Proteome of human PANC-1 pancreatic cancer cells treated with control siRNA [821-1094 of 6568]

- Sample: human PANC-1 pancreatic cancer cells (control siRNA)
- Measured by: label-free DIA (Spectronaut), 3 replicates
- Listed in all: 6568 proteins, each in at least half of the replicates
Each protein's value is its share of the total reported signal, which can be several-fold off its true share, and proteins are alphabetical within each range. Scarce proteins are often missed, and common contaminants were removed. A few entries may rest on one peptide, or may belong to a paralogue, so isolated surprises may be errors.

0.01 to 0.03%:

| Symbol | Accession | Protein name |
| --- | --- | --- |
| ABCC1 | P33527 | Multidrug resistance-associated protein 1 |
| ABCG2 | Q9UNQ0 | Broad substrate specificity ATP-binding cassette transporter ABCG2 |
| ACAP2 | Q15057 | Arf-GAP with coiled-coil, ANK repeat and PH domain-containing protein 2 |
| ACP1 | P24666 | Low molecular weight phosphotyrosine protein phosphatase |
| ACTR1A | P61163 | Alpha-centractin |
| AGPS | O00116 | Alkyldihydroxyacetonephosphate synthase, peroxisomal |
| AHNAK2 | Q8IVF2 | Protein AHNAK2 |
| AIP | O00170 | AH receptor-interacting protein |
| AKR1A1 | P14550 | Aldo-keto reductase family 1 member A1 |
| AKR1B1 | P15121 | Aldo-keto reductase family 1 member B1 |
| ALDH18A1 | P54886 | Delta-1-pyrroline-5-carboxylate synthase |
| ALDH1B1 | P30837 | Aldehyde dehydrogenase X, mitochondrial |
| ALYREF | Q86V81 | THO complex subunit 4 |
| AP1M1 | Q9BXS5 | AP-1 complex subunit mu-1 |
| AP2M1 | Q96CW1 | AP-2 complex subunit mu |
| ARL3 | P36405 | ADP-ribosylation factor-like protein 3 |
| ARL6IP5 | O75915 | PRA1 family protein 3 |
| ARPC1A | Q92747 | Actin-related protein 2/3 complex subunit 1A |
| ATG3 | Q9NT62 | Ubiquitin-like-conjugating enzyme ATG3 |
| ATP13A1 | Q9HD20 | Endoplasmic reticulum transmembrane helix translocase |
| ATP1B1 | P05026 | Sodium/potassium-transporting ATPase subunit beta-1 |
| ATP5F1D | P30049 | ATP synthase F(1) complex subunit delta, mitochondrial |
| ATP5MG | O75964 | ATP synthase F(0) complex subunit g, mitochondrial |
| ATP6V0D1 | P61421 | V-type proton ATPase subunit d 1 |
| BCCIP | Q9P287 | BRCA2 and CDKN1A-interacting protein |
| BLMH | Q13867 | Bleomycin hydrolase |
| BZW2 | Q9Y6E2 | eIF5-mimic protein 1 |
| C11orf68 | Q9H3H3 | UPF0696 protein C11orf68 |
| CACNG6 | Q9BXT2 | Voltage-dependent calcium channel gamma-6 subunit |
| CCDC93 | Q567U6 | Coiled-coil domain-containing protein 93 |
| CD63 | P08962 | CD63 antigen |
| CHCHD3 | Q9NX63 | MICOS complex subunit MIC19 |
| CIAPIN1 | Q6FI81 | Anamorsin |
| CKAP4 | Q07065 | Cytoskeleton-associated protein 4 |
| CLIC4 | Q9Y696 | Chloride intracellular channel protein 4 |
| CLINT1 | Q14677 | Clathrin interactor 1 |
| CLPB | Q9H078 | Mitochondrial disaggregase |
| CNN2 | Q99439 | Calponin-2 |
| COASY | Q13057 | Bifunctional coenzyme A synthase |
| COLGALT1 | Q8NBJ5 | Procollagen galactosyltransferase 1 |
| COMT | P21964 | Catechol O-methyltransferase |
| COPG2 | Q9UBF2 | Coatomer subunit gamma-2 |
| COX5B | P10606 | Cytochrome c oxidase subunit 5B, mitochondrial |
| CPNE1 | Q99829 | Copine-1 |
| CPNE3 | O75131 | Copine-3 |
| CPSF6 | Q16630 | Cleavage and polyadenylation specificity factor subunit 6 |
| CSDE1 | O75534 | Cold shock domain-containing protein E1 |
| CSNK2A1 | P68400 | Casein kinase II subunit alpha |
| CSNK2B | P67870 | Casein kinase II subunit beta |
| CTNNA1 | P35221 | Catenin alpha-1 |
| CYB5R3 | P00387 | NADH-cytochrome b5 reductase 3 |
| CYFIP1 | Q7L576 | Cytoplasmic FMR1-interacting protein 1 |
| CYRIB | Q9NUQ9 | CYFIP-related Rac1 interactor B |
| DAZAP1 | Q96EP5 | DAZ-associated protein 1 |
| DBNL | Q9UJU6 | Drebrin-like protein |
| DDB1 | Q16531 | DNA damage-binding protein 1 |
| DDX39A | O00148 | ATP-dependent RNA helicase DDX39A |
| DHCR24 | Q15392 | Delta(24)-sterol reductase |
| DLAT | P10515 | Dihydrolipoyllysine-residue acetyltransferase component of pyruvate dehydrogenase complex, mitochondrial |
| DLST | P36957 | Dihydrolipoyllysine-residue succinyltransferase component of 2-oxoglutarate dehydrogenase complex, mitochondrial |
| DNAJA2 | O60884 | DnaJ homolog subfamily A member 2 |
| DNAJC8 | O75937 | DnaJ homolog subfamily C member 8 |
| DNM1L | O00429 | Dynamin-1-like protein |
| DTYMK | P23919 | Thymidylate kinase |
| EEF1E1 | O43324 | Eukaryotic translation elongation factor 1 epsilon-1 |
| EGFR | P00533 | Epidermal growth factor receptor |
| EIF2B1 | Q14232 | Translation initiation factor eIF2B subunit alpha |
| EIF5B | O60841 | Eukaryotic translation initiation factor 5B |
| ELOVL5 | Q9NYP7 | Very long chain fatty acid elongase 5 |
| EML4 | Q9HC35 | Echinoderm microtubule-associated protein-like 4 |
| EPB41L2 | O43491 | Band 4.1-like protein 2 |
| ERH | P84090 | Enhancer of rudimentary homolog |
| ERLIN2 | O94905 | Erlin-2 |
| ESD | P10768 | S-formylglutathione hydrolase |
| ETFA | P13804 | Electron transfer flavoprotein subunit alpha, mitochondrial |
| EWSR1 | Q01844 | RNA-binding protein EWS |
| FAF2 | Q96CS3 | FAS-associated factor 2 |
| FAM151A | Q8WW52 | Protein FAM151A |
| FAM50A | Q14320 | Protein FAM50A |
| FBLL1 | A6NHQ2 | RNA 2'-O-methyltransferase FBLL1 |
| FDPS | P14324 | Farnesyl pyrophosphate synthase |
| FKBP10 | Q96AY3 | Peptidyl-prolyl cis-trans isomerase FKBP10 |
| FKBP3 | Q00688 | Peptidyl-prolyl cis-trans isomerase FKBP3 |
| GALE | Q14376 | UDP-glucose 4-epimerase |
| GALNT7 | Q86SF2 | N-acetylgalactosaminyltransferase 7 |
| GFM1 | Q96RP9 | Elongation factor G, mitochondrial |
| GNAI2 | P04899 | Guanine nucleotide-binding protein G(i) subunit alpha-2 |
| GNB1 | P62873 | Guanine nucleotide-binding protein G(I)/G(S)/G(T) subunit beta-1 |
| GNE | Q9Y223 | Bifunctional UDP-N-acetylglucosamine 2-epimerase/N-acetylmannosamine kinase |
| GNPDA1 | P46926 | Glucosamine-6-phosphate deaminase 1 |
| GPRC5A | Q8NFJ5 | Retinoic acid-induced protein 3 |
| GPS1 | Q13098 | COP9 signalosome complex subunit 1 |
| GRPEL1 | Q9HAV7 | GrpE protein homolog 1, mitochondrial |
| GSS | P48637 | Glutathione synthetase |
| GYG1 | P46976 | Glycogenin-1 |
| H1-2 | P16403 | Histone H1.2 |
| H2AC21 | Q8IUE6 | Histone H2A type 2-B |
| H2AZ1/H2AZ2 | P0C0S5 | Histone H2A.Z |
| H3-7 | Q5TEC6 | Histone H3-7 |
| HACD3 | Q9P035 | Very-long-chain (3R)-3-hydroxyacyl-CoA dehydratase 3 |
| HAT1 | O14929 | Histone acetyltransferase type B catalytic subunit |
| HDAC1 | Q13547 | Histone deacetylase 1 |
| HDGF | P51858 | Hepatoma-derived growth factor |
| HEXB | P07686 | Beta-hexosaminidase subunit beta |
| HK1 | P19367 | Hexokinase-1 |
| HLA-B | P01889 | HLA class I histocompatibility antigen, B alpha chain |
| HLTF | Q14527 | Helicase-like transcription factor |
| HMOX1 | P09601 | Heme oxygenase 1 |
| IGF2BP1 | Q9NZI8 | Insulin-like growth factor 2 mRNA-binding protein 1 |
| IGF2BP2 | Q9Y6M1 | Insulin-like growth factor 2 mRNA-binding protein 2 |
| ILK | Q13418 | Scaffold protein ILK |
| IPO9 | Q96P70 | Importin-9 |
| ISOC1 | Q96CN7 | Isochorismatase domain-containing protein 1 |
| ITGAV | P06756 | Integrin alpha-V |
| ITPA | Q9BY32 | Inosine triphosphate pyrophosphatase |
| KARS1 | Q15046 | Lysine--tRNA ligase |
| KIDINS220 | Q9ULH0 | Kinase D-interacting substrate of 220 kDa |
| KIFBP | Q96EK5 | KIF-binding protein |
| KPNA6 | O60684 | Importin subunit alpha-7 |
| KTN1 | Q86UP2 | Kinectin |
| LMAN1 | P49257 | Protein ERGIC-53 |
| LRRC40 | Q9H9A6 | Leucine-rich repeat-containing protein 40 |
| LYPLA1 | O75608 | Acyl-protein thioesterase 1 |
| LYPLAL1 | Q5VWZ2 | Lysophospholipase-like protein 1 |
| MAP2K1 | Q02750 | Dual specificity mitogen-activated protein kinase kinase 1 |
| MAP3K2 | Q9Y2U5 | Mitogen-activated protein kinase kinase kinase 2 |
| MAT2B | Q9NZL9 | Methionine adenosyltransferase 2 subunit beta |
| MCM6 | Q14566 | DNA replication licensing factor MCM6 |
| MED29 | Q9NX70 | Mediator of RNA polymerase II transcription subunit 29 |
| MKI67 | P46013 | Proliferation marker protein Ki-67 |
| MON2 | Q7Z3U7 | Protein MON2 homolog |
| MRI1 | Q9BV20 | Methylthioribose-1-phosphate isomerase |
| MRPS35 | P82673 | Small ribosomal subunit protein mS35 |
| MRTO4 | Q9UKD2 | mRNA turnover protein 4 homolog |
| MYBBP1A | Q9BQG0 | Myb-binding protein 1A |
| MYO1C | O00159 | Unconventional myosin-Ic |
| NANS | Q9NR45 | N-acetylneuraminate-9-phosphate synthase |
| NAXE | Q8NCW5 | NAD(P)H-hydrate epimerase |
| NBN | O60934 | Nibrin |
| NCLN | Q969V3 | BOS complex subunit NCLN |
| NDUFB10 | O96000 | NADH dehydrogenase [ubiquinone] 1 beta subcomplex subunit 10 |
| NEB | P20929 | Nebulin |
| NIBAN2 | Q96TA1 | Protein Niban 2 |
| NMT1 | P30419 | Glycylpeptide N-tetradecanoyltransferase 1 |
| NOMO1 | Q15155 | BOS complex subunit NOMO1 |
| NRAS | P01111 | GTPase NRas |
| NSF | P46459 | Vesicle-fusing ATPase |
| NT5DC1 | Q5TFE4 | 5'-nucleotidase domain-containing protein 1 |
| NUDCD1 | Q96RS6 | NudC domain-containing protein 1 |
| NUDT21 | O43809 | Cleavage and polyadenylation specificity factor subunit 5 |
| OGDH | Q02218 | 2-oxoglutarate dehydrogenase complex component E1 |
| PADI2 | Q9Y2J8 | Protein-arginine deiminase type-2 |
| PAIP2 | Q9BPZ3 | Polyadenylate-binding protein-interacting protein 2 |
| PAK1IP1 | Q9NWT1 | p21-activated protein kinase-interacting protein 1 |
| PCCA | P05165 | Propionyl-CoA carboxylase alpha chain, mitochondrial |
| PCYT1A | P49585 | Choline-phosphate cytidylyltransferase A |
| PDCD10 | Q9BUL8 | Programmed cell death protein 10 |
| PDE5A | O76074 | cGMP-specific 3',5'-cyclic phosphodiesterase |
| PDHB | P11177 | Pyruvate dehydrogenase E1 component subunit beta, mitochondrial |
| PFDN1 | O60925 | Prefoldin subunit 1 |
| PFDN5 | Q99471 | Prefoldin subunit 5 |
| PFKL | P17858 | ATP-dependent 6-phosphofructokinase, liver type |
| PGP | A6NDG6 | Glycerol-3-phosphate phosphatase |
| PGRMC2 | O15173 | Membrane-associated progesterone receptor component 2 |
| PHF6 | Q8IWS0 | PHD finger protein 6 |
| PIN1 | Q13526 | Peptidyl-prolyl cis-trans isomerase NIMA-interacting 1 |
| PLOD2 | O00469 | Procollagen-lysine,2-oxoglutarate 5-dioxygenase 2 |
| PLOD3 | O60568 | Multifunctional procollagen lysine hydroxylase and glycosyltransferase LH3 |
| PLS1 | Q14651 | Plastin-1 |
| POGLUT3 | Q7Z4H8 | Protein O-glucosyltransferase 3 |
| POLR1C | O15160 | DNA-directed RNA polymerases I and III subunit RPAC1 |
| PON2 | Q15165 | Serum paraoxonase/arylesterase 2 |
| PPP1R14A | Q96A00 | Protein phosphatase 1 regulatory subunit 14A |
| PPP1R7 | Q15435 | Protein phosphatase 1 regulatory subunit 7 |
| PREP | P48147 | Prolyl endopeptidase |
| PRKCA | P17252 | Protein kinase C alpha type |
| PRKDC | P78527 | DNA-dependent protein kinase catalytic subunit |
| PRPF8 | Q6P2Q9 | Pre-mRNA-processing-splicing factor 8 |
| PSAP | P07602 | Prosaposin |
| PSMD12 | O00232 | 26S proteasome non-ATPase regulatory subunit 12 |
| PSMD2 | Q13200 | 26S proteasome non-ATPase regulatory subunit 2 |
| PSMD3 | O43242 | 26S proteasome non-ATPase regulatory subunit 3 |
| PTBP3 | O95758 | Polypyrimidine tract-binding protein 3 |
| PTGES2 | Q9H7Z7 | Prostaglandin E synthase 2 |
| PTMS | P20962 | Parathymosin |
| PTPA | Q15257 | Serine/threonine-protein phosphatase 2A activator |
| QARS1 | P47897 | Glutamine--tRNA ligase |
| RAB18 | Q9NP72 | Ras-related protein Rab-18 |
| RAB21 | Q9UL25 | Ras-related protein Rab-21 |
| RBBP4 | Q09028 | Histone-binding protein RBBP4 |
| RBM14 | Q96PK6 | RNA-binding protein 14 |
| RCN1 | Q15293 | Reticulocalbin-1 |
| RELA | Q04206 | Transcription factor p65 |
| RHOC | P08134 | Rho-related GTP-binding protein RhoC |
| RIC8A | Q9NPQ8 | Chaperone Ric-8A |
| RNPEP | Q9H4A4 | Aminopeptidase B |
| RNPS1 | Q15287 | RNA-binding protein with serine-rich domain 1 |
| RPA1 | P27694 | Replication protein A 70 kDa DNA-binding subunit |
| RPL28 | P46779 | Large ribosomal subunit protein eL28 |
| RPL29 | P47914 | Large ribosomal subunit protein eL29 |
| RPL34 | P49207 | Large ribosomal subunit protein eL34 |
| RPL35A | P18077 | Large ribosomal subunit protein eL33 |
| RPS15 | P62841 | Small ribosomal subunit protein uS19 |
| RRM2 | P31350 | Ribonucleoside-diphosphate reductase subunit M2 |
| RTN3 | O95197 | Reticulon-3 |
| SAE1 | Q9UBE0 | SUMO-activating enzyme subunit 1 |
| SARNP | P82979 | SAP domain-containing ribonucleoprotein |
| SCAMP3 | O14828 | Secretory carrier-associated membrane protein 3 |
| SDCBP | O00560 | Syntenin-1 |
| SEC23A | Q15436 | Protein transport protein Sec23A |
| SEC23IP | Q9Y6Y8 | SEC23-interacting protein |
| SEPTIN11 | Q9NVA2 | Septin-11 |
| SF3A3 | Q12874 | Splicing factor 3A subunit 3 |
| SF3B2 | Q13435 | Splicing factor 3B subunit 2 |
| SFN | P31947 | 14-3-3 protein sigma |
| SGTA | O43765 | Small glutamine-rich tetratricopeptide repeat-containing protein alpha |
| SLC12A7 | Q9Y666 | Solute carrier family 12 member 7 |
| SLC16A3 | O15427 | Monocarboxylate transporter 4 |
| SLC25A13 | Q9UJS0 | Electrogenic aspartate/glutamate antiporter SLC25A13, mitochondrial |
| SLC25A22 | Q9H936 | Mitochondrial glutamate carrier 1 |
| SLK | Q9H2G2 | STE20-like serine/threonine-protein kinase |
| SMARCA5 | O60264 | SWI/SNF-related matrix-associated actin-dependent regulator of chromatin subfamily A member 5 |
| SNRNP200 | O75643 | U5 small nuclear ribonucleoprotein 200 kDa helicase |
| SNRPD1 | P62314 | Small nuclear ribonucleoprotein Sm D1 |
| SOD2 | P04179 | Superoxide dismutase [Mn], mitochondrial |
| SPAG9 | O60271 | C-Jun-amino-terminal kinase-interacting protein 4 |
| SPCS2 | Q15005 | Signal peptidase complex subunit 2 |
| SPINT2 | O43291 | Kunitz-type protease inhibitor 2 |
| SRP14 | P37108 | Signal recognition particle 14 kDa protein |
| SRP72 | O76094 | Signal recognition particle subunit SRP72 |
| SRSF9 | Q13242 | Serine/arginine-rich splicing factor 9 |
| STK24 | Q9Y6E0 | Serine/threonine-protein kinase 24 |
| SUPT16H | Q9Y5B9 | FACT complex subunit SPT16 |
| SYPL1 | Q16563 | Synaptophysin-like protein 1 |
| TACC2 | O95359 | Transforming acidic coiled-coil-containing protein 2 |
| TAPBP | O15533 | Tapasin |
| TARS3 | A2RTX5 | Threonine--tRNA ligase 2, cytoplasmic |
| TCOF1 | Q13428 | Treacle protein |
| TECR | Q9NZ01 | Very-long-chain enoyl-CoA reductase |
| TFAM | Q00059 | Transcription factor A, mitochondrial |
| TFG | Q92734 | Protein TFG |
| THOC5 | Q13769 | THO complex subunit 5 |
| THRAP3 | Q9Y2W1 | Thyroid hormone receptor-associated protein 3 |
| TIA1 | P31483 | Cytotoxic granule associated RNA binding protein TIA1 |
| TM9SF4 | Q92544 | Transmembrane 9 superfamily member 4 |
| TMED10 | P49755 | Transmembrane emp24 domain-containing protein 10 |
| TMEM109 | Q9BVC6 | Voltage-gated monoatomic cation channel TMEM109 |
| TMEM43 | Q9BTV4 | Transmembrane protein 43 |
| TMOD3 | Q9NYL9 | Tropomodulin-3 |
| TRMT10C | Q7L0Y3 | tRNA methyltransferase 10 homolog C |
| TTC1 | Q99614 | Tetratricopeptide repeat protein 1 |
| TUBAL3 | A6NHL2 | Tubulin alpha chain-like 3 |
| TUBB3 | Q13509 | Tubulin beta-3 chain |
| TWF1 | Q12792 | Twinfilin-1 |
| U2AF1 | Q01081 | Splicing factor U2AF 35 kDa subunit |
| UBE2C | O00762 | Ubiquitin-conjugating enzyme E2 C |
| UBE2V2 | Q15819 | Ubiquitin-conjugating enzyme E2 variant 2 |
| UBQLN4 | Q9NRR5 | Ubiquilin-4 |
| UGGT1 | Q9NYU2 | UDP-glucose:glycoprotein glucosyltransferase 1 |
| UGP2 | Q16851 | UTP--glucose-1-phosphate uridylyltransferase |
| UMPS | P11172 | Uridine 5'-monophosphate synthase |
| UPP1 | Q16831 | Uridine phosphorylase 1 |
| UQCRC1 | P31930 | Cytochrome b-c1 complex subunit 1, mitochondrial |
| UQCRC2 | P22695 | Cytochrome b-c1 complex subunit 2, mitochondrial |
| USP14 | P54578 | Ubiquitin carboxyl-terminal hydrolase 14 |
| USP36 | Q9P275 | Ubiquitin carboxyl-terminal hydrolase 36 |
| VAMP8 | Q9BV40 | Vesicle-associated membrane protein 8 |
| VDAC3 | Q9Y277 | Non-selective voltage-gated ion channel VDAC3 |
| VPS4B | O75351 | Vacuolar protein sorting-associated protein 4B |
| VRK1 | Q99986 | Serine/threonine-protein kinase VRK1 |
| WARS1 | P23381 | Tryptophan--tRNA ligase, cytoplasmic |
| XIAP | P98170 | E3 ubiquitin-protein ligase XIAP |
| XPO1 | O14980 | Exportin-1 |
| ZNF207 | O43670 | BUB3-interacting and GLEBS motif-containing protein ZNF207 |